== CAPN7 (Calpain-7), Sus scrofa ==

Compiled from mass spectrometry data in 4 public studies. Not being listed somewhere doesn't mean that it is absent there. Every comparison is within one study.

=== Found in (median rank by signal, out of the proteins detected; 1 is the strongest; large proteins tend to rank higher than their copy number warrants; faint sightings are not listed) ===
* breast; #1300 of 2200 (1 study)
* pancreatic ductal organoids; #4000 of 8300 (1 study)
* pancreas; #3900 of 6500 (2 studies, 3700 to 4000)